Title: Map4k2 (Mitogen-activated protein kinase kinase kinase kinase 2), Mus musculus

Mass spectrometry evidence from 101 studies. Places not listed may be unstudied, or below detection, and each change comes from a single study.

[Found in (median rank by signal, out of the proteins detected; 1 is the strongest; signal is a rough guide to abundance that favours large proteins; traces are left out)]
• naive CD4+ T cells — #1300 of 4200 (2 studies, 1100 to 1500)
• bone marrow neutrophils — #1400 of 4200 (1 study)
• lung neutrophils — #1600 of 4200 (1 study)
• B cells — #2300 of 6000 (3 studies, 2100 to 3100)
• liver endothelial cells — #1900 of 4100 (1 study)
• NIH-3T3 cells — #2500 of 6800 (1 study)
• activated CD4+ T cells — #2000 of 4400 (1 study)
• spleen B cells — #2600 of 5900 (2 studies, 2400 to 2700)
• naive CD8+ T cells — #2300 of 4700 (2 studies, 1400 to 3200)
• glomerular endothelial cells — #2200 of 4000 (1 study)
• midbrain — #2500 of 5100 (1 study)
• Th17 cells — #2400 of 4600 (2 studies, 1100 to 3700)
• glomeruli — #3500 of 9700 (1 study)
• brain endothelial cells — #2500 of 4900 (4 studies, 1900 to 3600)
• activated B cells — #3300 of 7800 (2 studies, 3100 to 3500)
• kidney glomerulus — #3600 of 8800 (1 study)
• thalamus — #3700 of 8800 (1 study)
• retina — #3400 of 7300 (1 study)
• CD4+ T cells — #3400 of 7100 (7 studies, 2500 to 4200)
• prefrontal cortex — #3200 of 6200 (1 study)
• spermatogonia — #3600 of 7300 (1 study)
• liver sinusoidal endothelial cells — #3400 of 6500 (1 study)
• activated splenocytes — #3000 of 5000 (1 study)
• marginal zone B cells — #3000 of 4900 (1 study)
• splenic marginal zone B cells — #3000 of 4900 (1 study)
• CD8+ T cells — #3500 of 6800 (9 studies, middle half 3200 to 4100)
• spermatocytes — #3700 of 7000 (1 study)
• γδT17 cells — #3400 of 6100 (1 study)
• cortical GFP-negative cells — #3000 of 4700 (1 study)
• heart left ventricle — #3200 of 5000 (1 study)
• kidney — #3200 of 5100 (3 studies, 3200 to 6100)
• forebrain — #3900 of 7600 (1 study)
• late 2-cell embryo — #3300 of 5200 (2 studies, 3200 to 3400)
• lung — #3800 of 6600 (5 studies, 2400 to 4900)
• cytotoxic T cells — #3900 of 6700 (4 studies, 3700 to 4100)
• nucleus accumbens — #3600 of 5400 (1 study)
• Th2 cells — #4100 of 7200 (2 studies, 3800 to 4500)
• brain — #4000 of 6600 (13 studies, middle half 3500 to 4500)
• hypothalamus — #4100 of 7100 (3 studies, 3500 to 4400)
• T cells — #4200 of 7400 (1 study)
• striatum — #4000 of 6500 (3 studies, 2900 to 4300)
• microglia — #4300 of 7400 (1 study)
• glomerulus — #4000 of 6200 (2 studies, 3600 to 4300)
• late 1-cell embryo — #3700 of 5200 (2 studies, 3600 to 3700)
• hippocampus — #4100 of 6500 (3 studies, 2900 to 4400)
• spleen — #4300 of 7100 (4 studies, 3200 to 5300)
• blood myeloid cells — #4000 of 6000 (1 study)
• spinal cord macrophages — #5000 of 8400 (1 study)
• blood progenitor cells — #5000 of 8300 (1 study)
• bone marrow inflammatory monocytes — #4600 of 6700 (1 study)
• cerebral cortex — #5000 of 7600 (2 studies, 4100 to 5900)
• thymus — #5300 of 8000 (1 study)
• testis — #6000 of 9600 (2 studies, 5800 to 6100)
• liver — #6300 of 11000 (1 study)
• BV-2 cells — #5600 of 8100 (1 study)
• visceral adipose tissue — #6100 of 8700 (1 study)

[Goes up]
• brain of C57BL/6J mice | 4 weeks vs 1 week of age | 2.5× (n=9)
• primary CD4+ T cells from mice transduced with a Foxk1 vector vs primary CD4+ T cells from mice transduced with an empty vector | FOXK1 overexpression vs empty vector, both activated with CD3/CD28 for 48 h | 1.6× (n=4)
• spleen of C57BL/6J mice | 4 weeks vs 1 week of age | 2.1× (n=10)

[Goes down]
• primary B cells from mouse lymph nodes, activated in culture | LPS + IL-4 stimulation vs naive | 2.1× (n=3)
• primary B cells from mouse lymph nodes | activated vs naive | 3.5× (n=3)
• CD19+ B cells sorted from lymph nodes of adult C57BL/6 mice | LPS and IL-4 (24 h) vs naive | 2× (n=3)
• B cells purified from lymph nodes of adult C57BL/6 mice | anti-CD40 + IL-4 (40 h) vs naive | 3.2× (n=3)
• B cells purified from lymph nodes of adult C57BL/6 mice | anti-IgM (40 h) vs naive | 2.7× (n=3)
• B cells purified from lymph nodes of adult C57BL/6 mice | anti-IgM + anti-CD40 (40 h) vs naive | 4.4× (n=3)
• B cells purified from lymph nodes of adult C57BL/6 mice | anti-IgM + anti-CD40 + IL-4 (40 h) vs naive | 3.8× (n=3)
• B cells purified from lymph nodes of adult C57BL/6 mice | anti-IgM + IL-4 (40 h) vs naive | 3.4× (n=3)
• primary CD4+ T cells from mice transduced with an empty vector | CD3/CD28 activation for 24 h vs non-stimulated, empty vector | 1.5× (n=4)
• primary CD4+ T cells from mice transduced with an empty vector | CD3/CD28 activation for 48 h vs non-stimulated, empty vector | 1.8× (n=4)
• CD8+ T cells from wild-type mice | CD3/CD28 stimulation for 48 h vs not stimulated, Foxk1 knockout | 2.2× (n=4)
• kidney of C57BL/6J mice | 4 weeks vs 1 week of age | 2.2× (n=10)
• lung tissue of mice | bleomycin-induced fibrosis at day 28 vs healthy day 0 | 1.9× (n=4)
• sorted male germ cells from mouse testis | round spermatids vs late diplotene spermatocytes | 6.1× (n=3)
• sorted male germ cells from mouse testis | zygotene vs leptotene spermatocytes | 1.6× (n=3)

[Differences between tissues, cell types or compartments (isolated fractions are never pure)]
• Mus musculus | isolated brain endothelial cells vs full brain tissue | 2.8× higher (n=4)
• Mus musculus | GFP-positive interneurons vs GFP-negative cells, both sham | 2.2× higher (n=6)
• Mus musculus | dorsal spinal cord vs dorsal root ganglia | 2.4× higher (n=6)
• Mus musculus | kidney vs brain | 1.5× lower (n=2)
• Mus musculus | liver vs brain | 1.6× lower (n=2)
• Mus musculus | mesangial cells vs endothelial cells | 2.2× lower (n=5)
• Mus musculus | pDC vs cDC1 | 5.2× higher (n=4)
• Mus musculus | pDC vs cDC2 | 1.7× higher (n=4)
• Mus musculus | podocytes vs endothelial cells | 3.5× lower (n=5)

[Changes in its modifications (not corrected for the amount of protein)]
• S328 phosphorylation (Q61161): mouse Ba/F3 pro-B cells expressing JAK2 V617F | Ybx1 shRNA knockdown vs non-targeting shRNA | quantified only in Ybx1 knockdown (n=4)
• S367 phosphorylation (Q61161): mouse 3T3-L1 adipocytes differentiated in culture | chronic insulin vs untreated, both insulin-stimulated | 2.9× lower (n=4)